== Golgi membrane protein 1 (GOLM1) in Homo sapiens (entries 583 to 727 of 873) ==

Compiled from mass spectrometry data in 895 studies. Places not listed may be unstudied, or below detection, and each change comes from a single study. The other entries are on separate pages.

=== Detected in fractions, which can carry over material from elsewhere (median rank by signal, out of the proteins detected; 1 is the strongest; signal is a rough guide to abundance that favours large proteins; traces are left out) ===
NLF cells, plasma membrane	#1200 of 4300 (1 study)
fibroblasts, organelles	#1500 of 6700 (1 study)
SK-N-BE(2)-C cells, plasma membrane	#1400 of 4900 (1 study)
fibroblasts, organelles (Homo sapiens with Murine respirovirus)	#1600 of 6700 (1 study)
NBL-S cells, plasma membrane	#1400 of 4800 (1 study)

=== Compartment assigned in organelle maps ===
golgi apparatus	Flp-In 293 cells, liver, SGBS adipocytes, THP-1 cells, CFBE41o- cells
Golgi apparatus	U2OS cells, THP-1 cells, CFBE41o- cells
Golgi apparatus, including endosome and lysosome	HCC827 cells, MCF7 cells, NCI-H322 cells, U251 cells

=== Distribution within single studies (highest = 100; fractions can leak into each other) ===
pancreas cancer cell lines 100, stomach cancer cell lines 96, autonomic ganglia cancer cell lines 91, prostate cancer cell lines 87, down to haematopoietic and lymphoid cancer cell lines 28
RERF-LC-KJ cells 100, ABC-1 cells 65, PC-3 cells 13
SK-BR-3 cells 100, HCC70 cells 87, BT-549 cells 82, HCC1187 cells 76, down to HCC1569 cells 50
HCC1937 cells 100, BT-549 cells 80, SUM185PE cells 74, MDA-MB-468 cells 67, down to MDA-MB-453 cells 27
hepatic stellate cells 100, liver sinusoidal endothelial cells 76, hepatocytes 22, Kupffer cells 21
induced pluripotent stem cells 100, embryoid bodies 68, foreskin fibroblasts 50
embryonic stem cells 100, embryoid bodies 54, foreskin fibroblasts 46
embryonic stem cells 100, embryoid bodies 85, foreskin fibroblasts 58
SEM cells cell surface 100, REH cells cell surface 91, EBV B lymphoblastoid cells cell surface 72, RS4;11 cells cell surface 48
U-937 cells 100, THP-1 cells 84, OCI-AML5 cells 44, NB4 cells 38, down to MV4-11 cells 2
G-361 cells 100, SH-4 cells 89, SK-MEL-3 cells 66, SK-MEL-1 cells 64, down to RPMI-7951 cells 42
SEM cells 100, 697 cells 93, HAL-01 cells 88, A3 cells 78, down to DND-41 cells 15
TT cells 100, SU.86.86 cells 42, KYSE-270 cells 39, COR-L24 cells 2
CAL-33 cells 100, HEK293T cells 93, SK-N-AS cells 61, Jurkat cells 19
skull 100, vertebra 77, pelvis 41
HCT116 cells 100, RPE1 cells 96, HEK293T cells 46, U2OS cells 45
HuH-6 cells 100, SNU-387 cells 87, PH5CH hepatocytes 57, SNU-182 cells 47, down to HuH-1 cells 2
NCI-H1975 cells 100, A431 cells 93, LPS141 cells 63, NCI-H2030 cells 55, down to MCF7 cells 25
colorectal cancer cell lines culture medium 100, pancreatic cancer cell lines culture medium 78, cancer-associated fibroblasts culture medium 55, lung cancer cell lines culture medium 49
HPAC cells 100, Panc 10.05 cells 51, SW1990 cells 49, AsPC-1 cells 35, down to MIA PaCa-2 cells 21
Huh-6 cells 100, SNU-387 cells 86, PH5CH-LTm cells 75, PH5CH cells 56, down to HuH-1 cells 2
NCI-H1437 cells culture medium 100, NCI-H1975 cells culture medium 66, NCI-H23 cells culture medium 5
gastric tumor tissue 100, gastric tumor tissue immune cells 7
BT-549 cells 100, MDA-MB-231 cells 56, MCF10A cells 4
fractions of HEK293T cells: REEP5-positive ER membrane vesicles 100, microsomes 27, whole 8
fractions of HEK293T cells: SEC61b-positive ER membrane vesicles 100, microsomes 83, whole 25
fractions of MDA-MB-231 cells: motile vesicles 100, large extracellular vesicles 71, blebbisomes 46, small extracellular vesicles 41

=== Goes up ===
human 1BR3-hTERT immortalized fibroblasts; 6 Gy irradiation (48 h) vs untreated, in PBRM1 knockout cells: 1.3-fold (n=2)
human A673 Ewing sarcoma cells with doxycycline-inducible EWSR1-FLI1 shRNA; doxycycline-induced EWSR1-FLI1 knockdown vs untreated: 1.9-fold (n=3)
chromatin fraction of human BLaER1 cells; ML-792 (SUMOi) vs DMSO, 24 h after induction: 2-fold (n=3)
high-abundance-protein-depleted serum from adult humans; COVID-19 patients vs healthy controls: 1.7-fold (n=7)
concentrated conditioned medium of human bone marrow-derived multipotent stromal cells cultured in serum-free medium; IFN-gamma vs untreated: 2.3-fold (n=4)
concentrated conditioned medium of human bone marrow-derived multipotent stromal cells cultured in serum-free medium; CHIR99021 plus IFN-gamma vs untreated: 1.6-fold (n=4)
cultured human brain endothelial cells; interferon gamma vs untreated: 2.2-fold (n=3)
surgically resected breast tissue from patients with triple-negative breast cancer; triple-negative breast tumor vs matched adjacent non-tumor tissue: 1.8-fold (n=9)
human BT-549 breast cancer cells vs human MCF-10A breast epithelial cells; BT-549 triple-negative breast cancer cells vs non-tumorigenic MCF-10A cells: 18-fold (n=9)
cultured human cardiac endothelial cells; interferon gamma vs untreated: 2.2-fold (n=3)
cultured human cells; STM METTL3 inhibitor vs DMSO: 1.6-fold (n=4)
normal human dermal fibroblasts cultured in vitro; conversion into adipocyte-like cells vs non-converted fibroblasts: 2.1-fold (n=6)
human neocortex-derived neuroepithelial stem cell cultures; 30 days of differentiation vs undifferentiated stem cells: 2.5-fold (n=3)
human neocortex-derived neuroepithelial stem cell cultures; 60 days of differentiation vs undifferentiated stem cells: 2.2-fold (n=3)
human neocortex-derived neuroepithelial stem cell cultures; 90 days of differentiation vs undifferentiated stem cells: 2.2-fold (n=3)
serum-free conditioned medium (secretome) of human DLD1 colorectal cancer cells; TXNIP knockout vs non-targeting control: 1.9-fold (n=3)
microdissected parenchymal regions of pancreas from pancreatic ductal adenocarcinoma patients; neoplastic parenchyma vs histologically healthy acinar parenchyma: 3.1-fold (n=9)
human gingival fibroblasts cultured in vitro; HSV-1 infection 48 h vs 0 h: 1.5-fold (n=3)
human HEK293T cells; NDUFA8 knockout vs wild type: 2-fold (n=3)
human HEK293T cells; NDUFAF1 knockout vs wild type: 1.8-fold (n=3)
human HEK293T cells; NDUFAF4 knockout vs wild type: 1.9-fold (n=3)
human HEK293T cells; NDUFB3 knockout vs wild type: 1.9-fold (n=3)
human HEK293T cells; NDUFB10 knockout vs wild type: 1.6-fold (n=3)
lysosomes purified from human HEK293T cells; LYSET knockout vs wild type: 5.7-fold (n=3)
human induced pluripotent stem cells undergoing hepatogenic differentiation; day 12 of hepatogenic differentiation vs day 0 undifferentiated: 2.3-fold (n=4)
human induced pluripotent stem cells undergoing hepatogenic differentiation; day 12 of HC3X differentiation vs day 0 undifferentiated: 2-fold (n=4)
3D spheroids of primary human hepatocytes; serum-free substitute vs fetal bovine serum at seeding, 2 weeks culture: 1.8-fold (n=4)
human HFF-1 foreskin fibroblasts; HCMV infection (72 h) vs mock, in wild-type cells: 2.9-fold (n=4)
human HFFF-TERT fibroblasts, cell-surface glycoprotein enrichment; vaccinia virus infection (18 h) vs mock: 1.7-fold (n=2)
human HT-1080 fibrosarcoma cells; RSL3 vs vehicle (DMSO): 1.3-fold (n=3)
human HT-29 colorectal adenocarcinoma cells; 25 µM mitragynine (24 h) vs DMSO vehicle: 1.7-fold (n=5)
human HT-29 colorectal adenocarcinoma cells; 50 µM mitragynine (24 h) vs DMSO vehicle: 2-fold (n=5)
cultured human umbilical vein endothelial cells; interferon gamma vs untreated: 2.4-fold (n=3)
human H9 embryonic stem cell-derived induced neurons at day 20 of differentiation; ATG12 knockout vs wild type: 1.4-fold (n=4)
human induced pluripotent stem cells 201B7 vs human dermal fibroblasts HDF1388 in culture; iPSC 201B7 vs parental dermal fibroblasts: 2.7-fold (n=3)
human Ff-I01 iPSCs differentiated into hepatocyte-like cells in 2D culture; day 9 of differentiation vs day 0 iPSCs: 1.4-fold (n=3)
human Ff-I01 iPSCs differentiated into hepatocyte-like cells in 2D culture; day 11 of differentiation vs day 0 iPSCs: 2-fold (n=3)
human Ff-I01 iPSCs differentiated into hepatocyte-like cells in 2D culture; day 13 of differentiation vs day 0 iPSCs: 3.2-fold (n=3)
human Ff-I01 iPSCs differentiated into hepatocyte-like cells in 2D culture; day 17 of differentiation vs day 0 iPSCs: 7.9-fold (n=2)
human Ff-I01 iPSCs differentiated into hepatocyte-like cells in 2D culture; day 21 of differentiation vs day 0 iPSCs: 5.1-fold (n=3)
human jejunal enteroids derived from adult stem cells; basal-out suspension culture vs Matrigel culture, both in differentiation medium for 6 days: 2.5-fold (n=4)
human JeKo-1 mantle cell lymphoma cells with CRISPR activation; CTL019 CAR-T cells (3 days) vs no CAR-T cells, non-targeting control: 2.7-fold (n=3)
adjacent non-tumour kidney tissue from patients with chromophobe renal cell carcinoma; chromophobe renal cell carcinoma tumour vs adjacent healthy kidney tissue: quantified only in chRCC tumour (n=10)
cultured human kidney endothelial cells; interferon gamma vs untreated: 2.6-fold (n=3)
culture medium of human kidney PDGFRβ+ mesenchymal cells; TGF-β1 (24 h) vs untreated: 1.7-fold (n=3)
liver tissue from patients with hepatocellular carcinoma; hepatocellular carcinoma tumor vs adjacent non-tumor tissue: 3.4-fold (n=124)
liver tissue of hepatocellular carcinoma patients; hepatocellular carcinoma tumor vs matched adjacent non-tumor tissue: 3.8-fold (n=8)
immune cell-depleted cell pellets (tumor, hepatocyte and stromal cells) from liver tissue of patients with hepatocellular carcinoma; hepatocellular carcinoma tumor vs adjacent non-tumorous liver: 12-fold (n=29)
RIPA-soluble protein fraction of human liver tissue; severe alcohol-related hepatitis vs healthy liver: quantified only in Alcoholic hepatitis (n=11)
cultured human liver endothelial cells; interferon gamma vs untreated: 2.2-fold (n=3)
human LNCaP prostate cancer cells vs human RWPE-1 benign prostate epithelial cells; LNCaP prostate cancer cells vs benign RWPE-1 cells, both in MEM: 1.7-fold (n=3)
human LNCaP cells grown in charcoal-stripped serum medium; 10 nM R1881 vs ethanol vehicle: 2-fold (n=3)
lung tissue of non-small cell lung cancer patients; lung tumor vs normal tumor-adjacent tissue: 1.8-fold (n=25)
membrane proteins from human lung adenocarcinoma cell lines; CL1-5 cell line vs CL1-0 cell line: 3.3-fold (n=3)
airway cells laser-microdissected from human lung tissue sections; fibrotic honeycomb airways vs fibrotic uninvolved airways: 2.6-fold (n=10)
cultured human lung endothelial cells; interferon gamma vs untreated: 2.2-fold (n=3)
formalin-fixed paraffin-embedded non-small cell lung cancer tissue; lung adenocarcinoma vs squamous cell carcinoma: 2.9-fold (n=14)
human MDA-MB-231 breast cancer cells; palbociclib (7 days) vs DMSO, in serum-containing medium: 1.5-fold (n=2)
human MDA-MB-231 breast cancer cells; palbociclib (7 days) vs DMSO, serum-free medium for the last 24 h: 1.5-fold (n=3)
human MDA-MB-231 breast cancer cells vs human MCF-10A breast epithelial cells; MDA-MB-231 triple-negative breast cancer cells vs non-tumorigenic MCF-10A cells: 9.5-fold (n=9)
human NCI-H510 small cell lung cancer cells with doxycycline-inducible ONECUT2; ONECUT2 induction with doxycycline vs uninduced: 1.7-fold (n=4)
culture supernatant of human N/TERT keratinocytes grown on fibronectin; HPV8-E7 wild type vs empty vector: quantified only in HPV8-E7 wt (n=6)
human OCI-Ly8 diffuse large B cell lymphoma cells; EZH2 inhibitor vs DMSO: 2-fold (n=4)
human OE33 oesophageal adenocarcinoma cells; radioresistant OE33R vs parental radiosensitive OE33P: 2.3-fold (n=4)
formalin-fixed paraffin-embedded pancreas tissue from people; pancreatic ductal adenocarcinoma vs normal: 2.6-fold (n=9)
pancreatic cells differentiated in vitro from human embryonic stem cell line HUES8; day 59 duct-like organoids vs day 13 pancreatic progenitors: 1.8-fold (n=3)
human PaTu-8902 pancreatic cancer cells; 500 nM brequinar (24 h) vs DMSO: 1.4-fold (n=3)
human PaTu-8902 pancreatic cancer cells; 5 uM brequinar (24 h) vs DMSO: 1.5-fold (n=3)
human induced pluripotent stem cell-derived retinal pigment epithelium monolayers; 48 h after enzymatic dissociation vs undissociated monolayer: 1.4-fold (n=3)
human SH-SY5Y neuroblastoma cells; retinoic acid in 10% FBS for 6 days vs undifferentiated: 2.6-fold (n=3)
human SH-SY5Y neuroblastoma cells; retinoic acid then retinoic acid plus TPA in 10% FBS for 6 days vs undifferentiated: 1.9-fold (n=3)
human SH-SY5Y neuroblastoma cells; retinoic acid in 3% FBS for 6 days vs undifferentiated: 2.1-fold (n=3)
human SH-SY5Y neuroblastoma cells; retinoic acid then retinoic acid plus TPA in 3% FBS for 6 days vs undifferentiated: 1.7-fold (n=3)
human SW1222 colorectal cancer cells; hypoxia vs normoxia, both at pH 7.4: 2-fold (n=3)
human SW620 colorectal adenocarcinoma cells; Pladienolide B (1.5 nM, 48 h) vs untreated: 1.4-fold (n=3)
human naive pluripotent stem cells differentiated in 2D culture toward trophectoderm; 2% DMSO vs N2B27 medium without DMSO: 1.7-fold
human U-2 OS osteosarcoma cells; CPSF6 knockdown vs non-silencing control, both at 37 °C: 1.9-fold (n=4)
human U-2 OS osteosarcoma cells; CPSF6 knockdown vs non-silencing control, both at 39 °C: 1.7-fold (n=4)
uterine fibroid tissue from women undergoing surgery vs uterine myometrium tissue from women undergoing surgery for uterine fibroids; fibroid vs myometrium: 1.4-fold (n=39)

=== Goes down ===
human A375 melanoma cells; CR-1-31-B (10 nM, 36 h) vs DMSO: 3.3-fold (n=4)
BRAF-inhibitor-resistant human A375R melanoma cells selected with PLX4032; CR-1-31-B (10 nM, 36 h) vs DMSO: 4.1-fold (n=4)
human A431 Sac1-degron cells; 5 µM cvxIAA (3 h) vs DMSO (3 h): 3.1-fold (n=3)
human A549 lung carcinoma cells (lysate); actinomycin D + nutlin-3a vs untreated: 4.1-fold (n=3)
human A549-ACE2 cells; SARS-CoV-2 infection (24 h) vs mock: 2.3-fold (n=4)
human A549-ACE2 cells; SARS-CoV-2 infection (24 h) vs uninfected: 1.3-fold (n=2)
differentiated polarized monolayers of human ARPE-19 cells; LPS (24 h) vs untreated: 1.4-fold (n=3)
brain organoids derived from human induced pluripotent stem cells; prototypic OROV BeAn infection vs mock: quantified only in Mock (n=3)
brain organoids derived from human induced pluripotent stem cells; novel reassortant OROV infection vs mock: quantified only in Mock (n=3)
human BxPC-3 pancreatic ductal adenocarcinoma cells; RS-35d (20 µM, 24 h) vs DMSO vehicle: 4.5-fold (n=3)
human Calu-3 cells; SARS-CoV-2 infection (24 h) vs mock: 2.7-fold (n=3)
human Calu-3 lung adenocarcinoma cells; alpha variant SARS-CoV-2 (3 days) vs not infected: 1.3-fold (n=3)
human Calu-3 lung adenocarcinoma cells; alpha variant SARS-CoV-2 (7 days) vs not infected: 1.3-fold (n=3)
human cerebral organoids derived from stem cells; day 25 vs day 0 of differentiation: 1.9-fold (n=4)
human cerebral organoids derived from stem cells; day 43 vs day 0 of differentiation: 1.9-fold (n=4)
human cerebral organoids derived from stem cells; day 70 vs day 0 of differentiation: 2-fold (n=4)
human cerebral organoids derived from stem cells; day 120 vs day 0 of differentiation: 2.2-fold (n=4)
cerebrospinal fluid from human patients; subarachnoid hemorrhage vs control: 1.6-fold (n=4)
choroid plexus organoids grown from a human stem cell line; 1% O2 for 24 h then 24 h normoxia vs healthy normoxia: 1.7-fold (n=9)
10-week cortical organoids differentiated from human induced pluripotent stem cells vs human induced pluripotent stem cells (UCLiOO017-A-1 line); cortical organoids (IDMA medium) vs undifferentiated iPSCs: 1.7-fold (n=3)
10-week cortical organoids differentiated from human induced pluripotent stem cells vs human induced pluripotent stem cells (UCLiOO017-A-1 line); cortical organoids (BrainPhys medium) vs undifferentiated iPSCs: 2.3-fold (n=3)
conditioned medium of human H1299 leader subpopulation cells vs conditioned medium of human H1299 follower subpopulation cells; leader vs follower subpopulation: 2.4-fold (n=4)
embryoid bodies differentiated from human hi12 iPSCs vs human hi12 induced pluripotent stem cells; embryoid bodies vs iPSCs: 1.5-fold (n=3)
embryoid bodies differentiated from human H9 embryonic stem cells vs human H9 embryonic stem cells; embryoid body differentiation vs undifferentiated stem cells: 1.9-fold (n=3)
laser-microdissected epithelial cells from human fallopian tube lesions and high-grade serous carcinoma; STIL vs FOXJ1-negative epithelium: 1.5-fold (n=8)
human HCT116 cells with auxin-inducible degron-tagged UPF1; auxin-induced UPF1 depletion (24 h) vs DMSO: 1.8-fold (n=4)
crude chromatin fraction of human HEK293 cells; heat shock vs control: 1.8-fold (n=3)
mitochondria isolated from human HEK293 cells; MG132 vs untreated, in wild type: 2-fold (n=3)
human HEK293 cells; BI03058451 (1 µM, 24 h) vs DMSO: 2.8-fold (n=3)
human HEK293 cells; cycloheximide (100 µg/ml, 24 h) vs DMSO: 2.7-fold (n=3)
human HEK293 cells; CC-885 (1 µM, 24 h) vs DMSO: 2.6-fold (n=3)